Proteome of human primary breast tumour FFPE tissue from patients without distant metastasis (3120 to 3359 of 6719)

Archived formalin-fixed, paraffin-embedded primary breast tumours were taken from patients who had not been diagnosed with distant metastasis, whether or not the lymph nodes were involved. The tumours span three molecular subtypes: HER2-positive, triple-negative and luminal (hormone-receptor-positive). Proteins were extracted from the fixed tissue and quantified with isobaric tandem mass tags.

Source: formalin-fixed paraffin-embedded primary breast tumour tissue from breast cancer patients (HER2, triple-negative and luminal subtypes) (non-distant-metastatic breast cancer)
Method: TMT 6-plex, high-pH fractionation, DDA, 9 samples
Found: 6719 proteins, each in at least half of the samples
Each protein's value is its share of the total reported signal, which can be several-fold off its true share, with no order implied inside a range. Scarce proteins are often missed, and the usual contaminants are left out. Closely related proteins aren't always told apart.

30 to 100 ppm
gene	accession	protein_name
AASDHPPT	Q9NRN7	L-aminoadipate-semialdehyde dehydrogenase-phosphopantetheinyl transferase
ABCC1	P33527	Multidrug resistance-associated protein 1
ADAM10	O14672	Disintegrin and metalloproteinase domain-containing protein 10
ADIRF	Q15847	Adipogenesis regulatory factor
AKAP1	Q92667	A-kinase anchor protein 1, mitochondrial
AP5Z1	O43299	AP-5 complex subunit zeta-1
ARFGEF2	Q9Y6D5	Brefeldin A-inhibited guanine nucleotide-exchange protein 2
ARPC5L	Q9BPX5	Actin-related protein 2/3 complex subunit 5-like protein
ATL2	Q8NHH9	Atlastin-2
ATP6AP2	O75787	Renin receptor
ATP6V0A2	Q9Y487	V-type proton ATPase 116 kDa subunit a 2
AVL9	Q8NBF6	Late secretory pathway protein AVL9 homolog
BOLA2	Q9H3K6	BolA-like protein 2
BOP1	Q14137	Ribosome biogenesis protein BOP1
C11orf68	Q9H3H3	UPF0696 protein C11orf68
CCDC127	Q96BQ5	Coiled-coil domain-containing protein 127
CCDC51	Q96ER9	Mitochondrial potassium channel
CCDC86	Q9H6F5	Coiled-coil domain-containing protein 86
CD38	P28907	ADP-ribosyl cyclase/cyclic ADP-ribose hydrolase 1
CDC23	Q9UJX2	Cell division cycle protein 23 homolog
CDK2	G3V5T9	Cyclin-dependent kinase 2
CDS2	O95674	Phosphatidate cytidylyltransferase 2
CENPB	P07199	Major centromere autoantigen B
CERT1	Q9Y5P4	Ceramide transfer protein
CHST14	Q8NCH0	Carbohydrate sulfotransferase 14
CISD2	Q8N5K1	CDGSH iron-sulfur domain-containing protein 2
CLNS1A	P54105	Methylosome subunit pICln
CLSTN1	O94985	Calsyntenin-1
COG3	Q96JB2	Conserved oligomeric Golgi complex subunit 3
COG4	J3KNI1	Conserved oligomeric Golgi complex subunit 4
COPS3	Q9UNS2	COP9 signalosome complex subunit 3
COQ5	Q5HYK3	2-methoxy-6-polyprenyl-1,4-benzoquinol methylase, mitochondrial
COQ6	Q9Y2Z9	Ubiquinone biosynthesis monooxygenase COQ6, mitochondrial
CPB2	Q96IY4	Carboxypeptidase B2
CROCC	Q5TZA2	Rootletin
CTR9	Q6PD62	RNA polymerase-associated protein CTR9 homolog
CTSS	P25774	Cathepsin S
CYB5B	O43169	Cytochrome b5 type B
CYBA	P13498	Cytochrome b-245 light chain
DAB2	P98082	Disabled homolog 2
DAG1	Q14118	Dystroglycan 1
DBR1	Q9UK59	Lariat debranching enzyme
DCAF1	Q9Y4B6	DDB1- and CUL4-associated factor 1
DENND4C	Q5VZ89	DENN domain-containing protein 4C
DHRS1	Q96LJ7	Dehydrogenase/reductase SDR family member 1
DIDO1	Q9BTC0	Death-inducer obliterator 1
DIS3L2	Q8IYB7	DIS3-like exonuclease 2
DMBT1	Q9UGM3	Scavenger receptor cysteine-rich domain-containing protein DMBT1
DNASE2	O00115	Deoxyribonuclease-2-alpha
DOCK11	A6NIW2	Dedicator of cytokinesis protein 11
EGFR	P00533	Epidermal growth factor receptor
EIF2B3	Q9NR50	Translation initiation factor eIF2B subunit gamma
EIF2B5	Q13144	Translation initiation factor eIF2B subunit epsilon
EIF4E	P06730	Eukaryotic translation initiation factor 4E
ELAC2	Q9BQ52	Zinc phosphodiesterase ELAC protein 2
ELP1	O95163	Elongator complex protein 1
EMC3	Q9P0I2	ER membrane protein complex subunit 3
EMG1	Q92979	Ribosomal RNA small subunit methyltransferase NEP1
ENGASE	Q8NFI3	Cytosolic endo-beta-N-acetylglucosaminidase
EPHB3	P54753	Ephrin type-B receptor 3
EXOSC7	Q15024	Exosome complex component RRP42
FADS2	O95864	Acyl-CoA 6-desaturase
FAHD1	Q6P587	Oxaloacetate tautomerase FAHD1, mitochondrial
FCHO2	Q0JRZ9	F-BAR domain only protein 2
FIP1L1	Q6UN15	Pre-mRNA 3'-end-processing factor FIP1
FNBP1	Q96RU3	Formin-binding protein 1
FTO	Q9C0B1	Alpha-ketoglutarate-dependent dioxygenase FTO
FTSJ3	Q8IY81	pre-rRNA 2'-O-ribose RNA methyltransferase FTSJ3
GALK2	Q01415	N-acetylgalactosamine kinase
GALNT1	Q10472	Polypeptide N-acetylgalactosaminyltransferase 1
GBP4	Q96PP9	Guanylate-binding protein 4
GBP5	Q96PP8	Guanylate-binding protein 5
GNAQ	P50148	Guanine nucleotide-binding protein G(q) subunit alpha
GNB1	F6UT28	Guanine nucleotide-binding protein G(I)/G(S)/G(T) subunit beta-1
GNG12	Q9UBI6	Guanine nucleotide-binding protein G(I)/G(S)/G(O) subunit gamma-12
GOLGA5	Q8TBA6	Golgin subfamily A member 5
GPT2	Q8TD30	Alanine aminotransferase 2
GPX8	Q8TED1	Probable glutathione peroxidase 8
GSTT1	P30711	Glutathione S-transferase theta-1
H1-1	Q02539	Histone H1.1
H2AJ	Q9BTM1	Histone H2A.J
HLCS	P50747	Biotin--protein ligase
HMOX1	P09601	Heme oxygenase 1
HSDL1	Q3SXM5	Inactive hydroxysteroid dehydrogenase-like protein 1
HSPA12A	O43301	Heat shock 70 kDa protein 12A
IFIT2	P09913	Interferon-induced protein with tetratricopeptide repeats 2
IGFBP5	P24593	Insulin-like growth factor-binding protein 5
IGHV1-2	P23083	Immunoglobulin heavy variable 1-2
IGLV1-51	P01701	Immunoglobulin lambda variable 1-51
IKBKG	Q9Y6K9	NF-kappa-B essential modulator
IRAK4	Q9NWZ3	Interleukin-1 receptor-associated kinase 4
IRF2BP1	Q8IU81	Interferon regulatory factor 2-binding protein 1
ITGA3	P26006	Integrin alpha-3
KIAA2013	Q8IYS2	Uncharacterized protein KIAA2013
LAS1L	Q9Y4W2	Ribosomal biogenesis protein LAS1L
LCP2	Q13094	Lymphocyte cytosolic protein 2
LIMS1	P48059	LIM and senescent cell antigen-like-containing domain protein 1
LIPE	Q05469	Hormone-sensitive lipase
LNPK	Q9C0E8	Endoplasmic reticulum junction formation protein lunapark
LPGAT1	Q92604	Acyl-CoA:lysophosphatidylglycerol acyltransferase 1
LPP	Q93052	Lipoma-preferred partner
LRCH4	O75427	Leucine-rich repeat and calponin homology domain-containing protein 4
LRRC57	Q8N9N7	Leucine-rich repeat-containing protein 57
LSM2	Q9Y333	U6 snRNA-associated Sm-like protein LSm2
LSM3	P62310	U6 snRNA-associated Sm-like protein LSm3
LSM7	Q9UK45	U6 snRNA-associated Sm-like protein LSm7
MAN2A1	Q16706	Alpha-mannosidase 2
MAN2B2	Q9Y2E5	Epididymis-specific alpha-mannosidase
MAPK9	P45984	Mitogen-activated protein kinase 9
MCMBP	Q9BTE3	Mini-chromosome maintenance complex-binding protein
MELTF	P08582	Melanotransferrin
MEMO1	Q9Y316	Protein MEMO1
MEPCE	Q7L2J0	7SK snRNA methylphosphate capping enzyme
METAP2	P50579	Methionine aminopeptidase 2
MFN2	O95140	Mitofusin-2
MGST1	P10620	Microsomal glutathione S-transferase 1
MOB2	Q70IA6	MOB kinase activator 2
MPG	P29372	DNA-3-methyladenine glycosylase
MRPL20	Q9BYC9	Large ribosomal subunit protein bL20m
MRPL40	Q9NQ50	Large ribosomal subunit protein mL40
MRPL53	Q96EL3	Large ribosomal subunit protein mL53
MRPL57	Q9BQC6	Large ribosomal subunit protein mL63
MRPS18A	Q9NVS2	Large ribosomal subunit protein mL66
MRTFB	Q9ULH7	Myocardin-related transcription factor B
MTHFD2	P13995	Bifunctional methylenetetrahydrofolate dehydrogenase/cyclohydrolase, mitochondrial
MTIF2	P46199	Translation initiation factor IF-2, mitochondrial
MTM1	Q13496	Myotubularin
NAGA	P17050	Alpha-N-acetylgalactosaminidase
NAIP	Q13075	Baculoviral IAP repeat-containing protein 1
NCALD	P61601	Neurocalcin-delta
NCDN	Q9UBB6	Neurochondrin
NDUFA8	P51970	NADH dehydrogenase [ubiquinone] 1 alpha subcomplex subunit 8
NDUFAF2	Q8N183	NADH dehydrogenase [ubiquinone] 1 alpha subcomplex assembly factor 2
NDUFB7	P17568	NADH dehydrogenase [ubiquinone] 1 beta subcomplex subunit 7
NDUFS4	O43181	NADH dehydrogenase [ubiquinone] iron-sulfur protein 4, mitochondrial
NECTIN2	Q92692	Nectin-2
NLRP2	Q9NX02	NACHT, LRR and PYD domains-containing protein 2
NMI	Q13287	N-myc-interactor
NUDT12	Q9BQG2	NAD-capped RNA hydrolase NUDT12
NXN	Q6DKJ4	Nucleoredoxin
OLFML1	Q6UWY5	Olfactomedin-like protein 1
OPTN	Q96CV9	Optineurin
ORM1	P02763	Alpha-1-acid glycoprotein 1
PAIP1	Q9H074	Polyadenylate-binding protein-interacting protein 1
PARP12	Q9H0J9	Protein mono-ADP-ribosyltransferase PARP12
PEX1	O43933	Peroxisomal ATPase PEX1
PEX14	O75381	Peroxisomal membrane protein PEX14
PHKA2	P46019	Phosphorylase b kinase regulatory subunit alpha, liver isoform
PIGT	Q969N2	GPI-anchor transamidase component PIGT
PLCB2	Q00722	1-phosphatidylinositol 4,5-bisphosphate phosphodiesterase beta-2
PLCD1	P51178	1-phosphatidylinositol 4,5-bisphosphate phosphodiesterase delta-1
PLOD2	O00469	Procollagen-lysine,2-oxoglutarate 5-dioxygenase 2
PNPLA6	Q8IY17	Patatin-like phospholipase domain-containing protein 6
PODXL	O00592	Podocalyxin
POGLUT3	Q7Z4H8	Protein O-glucosyltransferase 3
PPHLN1	F8W0Q9	Periphilin-1
PPP3CB	P16298	Serine/threonine-protein phosphatase 2B catalytic subunit beta isoform
PRAF2	O60831	PRA1 family protein 2
PRCC	Q92733	Proline-rich protein PRCC
PREB	Q9HCU5	Guanine nucleotide-exchange factor SEC12
PRKCB	P05771	Protein kinase C beta type
PSMG2	Q969U7	Proteasome assembly chaperone 2
PTBP3	O95758	Polypyrimidine tract-binding protein 3
PTP4A1	Q93096	Protein tyrosine phosphatase type IVA 1
PTPN9	P43378	Tyrosine-protein phosphatase non-receptor type 9
PXN	P49023	Paxillin
QPCTL	Q9NXS2	Glutaminyl-peptide cyclotransferase-like protein
RAB12	Q6IQ22	Ras-related protein Rab-12
RAB31	Q13636	Ras-related protein Rab-31
RAB4B	P61018	Ras-related protein Rab-4B
RAD21	O60216	Double-strand-break repair protein rad21 homolog
RAPH1	C9K0J5	Ras association (RalGDS/AF-6) and pleckstrin homology domains 1, isoform CRA_b
RBBP4	Q09028	Histone-binding protein RBBP4
RBBP9	O75884	Serine hydrolase RBBP9
RBM42	Q9BTD8	RNA-binding protein 42
RNASEH2A	O75792	Ribonuclease H2 subunit A
RNF214	Q8ND24	RING finger protein 214
RPA2	P15927	Replication protein A 32 kDa subunit
RRM2B	Q7LG56	Ribonucleoside-diphosphate reductase subunit M2 B
RTKN	Q9BST9	Rhotekin
S100A14	Q9HCY8	Protein S100-A14
SCAF8	Q9UPN6	SR-related and CTD-associated factor 8
SCAMP1	O15126	Secretory carrier-associated membrane protein 1
SCLY	Q96I15	Selenocysteine lyase
SDF4	Q9BRK5	45 kDa calcium-binding protein
SERF2	P84101	Small EDRK-rich factor 2
SGSH	P51688	N-sulphoglucosamine sulphohydrolase
SHARPIN	Q9H0F6	Sharpin
SHC1	P29353	SHC-transforming protein 1
SLAIN2	Q9P270	SLAIN motif-containing protein 2
SLC12A7	Q9Y666	Solute carrier family 12 member 7
SLC12A9	Q9BXP2	Solute carrier family 12 member 9
SLC27A3	X6R3N0	Long-chain fatty acid transport protein 3
SLC27A4	Q6P1M0	Long-chain fatty acid transport protein 4
SLC35F6	Q8N357	Solute carrier family 35 member F6
SMARCB1	Q12824	SWI/SNF-related matrix-associated actin-dependent regulator of chromatin subfamily B member 1
SMC2	O95347	Structural maintenance of chromosomes protein 2
SNAPIN	O95295	SNARE-associated protein Snapin
SNF8	Q96H20	Vacuolar-sorting protein SNF8
SNX29	Q8TEQ0	Sorting nexin-29
SOS1	Q07889	Son of sevenless homolog 1
SPAST	Q9UBP0	Spastin
SPON1	Q9HCB6	Spondin-1
STX10	O60499	Syntaxin-10
STX18	Q9P2W9	Syntaxin-18
STXBP3	O00186	Syntaxin-binding protein 3
SULT1A1	P50225	Sulfotransferase 1A1
SURF4	O15260	Surfeit locus protein 4
TANC2	Q9HCD6	Protein TANC2
TATDN1	E5RG17	Putative deoxyribonuclease TATDN1
TBC1D13	Q9NVG8	TBC1 domain family member 13
TBC1D24	Q9ULP9	TBC1 domain family member 24
TBCE	Q15813	Tubulin-specific chaperone E
TBK1	Q9UHD2	Serine/threonine-protein kinase TBK1
TFB2M	Q9H5Q4	Dimethyladenosine transferase 2, mitochondrial
TGFB1I1	O43294	Transforming growth factor beta-1-induced transcript 1 protein
TH1L	H0UI80	Negative elongation factor C/D
THOC3	Q96J01	THO complex subunit 3
TIMM21	Q9BVV7	Mitochondrial import inner membrane translocase subunit Tim21
TMA16	H0Y9X1	Translation machinery-associated protein 16
TMCO1	Q9UM00	Calcium load-activated calcium channel
TMEM205	Q6UW68	Transmembrane protein 205
TMEM63A	O94886	Mechanosensitive cation channel TMEM63A
TRAPPC4	Q9Y296	Trafficking protein particle complex subunit 4
TRIM21	P19474	E3 ubiquitin-protein ligase TRIM21
TRMT5	Q32P41	tRNA (guanine(37)-N(1))-methyltransferase
TRMT6	Q9UJA5	tRNA (adenine(58)-N(1))-methyltransferase non-catalytic subunit TRM6
UFSP2	Q9NUQ7	Ufm1-specific protease 2
UROD	P06132	Uroporphyrinogen decarboxylase
VPS16	Q9H269	Vacuolar protein sorting-associated protein 16 homolog
VPS4A	Q9UN37	Vacuolar protein sorting-associated protein 4A
VRK1	Q99986	Serine/threonine-protein kinase VRK1
WDR13	Q9H1Z4	WD repeat-containing protein 13
WDR3	Q9UNX4	WD repeat-containing protein 3
WDR81	Q562E7	WD repeat-containing protein 81
XPO4	F2Z2X4	Exportin-4
YTHDF2	Q9Y5A9	YTH domain-containing family protein 2
ZC2HC1A	Q96GY0	Zinc finger C2HC domain-containing protein 1A
ZNF207	X6R4W8	BUB3-interacting and GLEBS motif-containing protein ZNF207
ZRANB2	O95218	Zinc finger Ran-binding domain-containing protein 2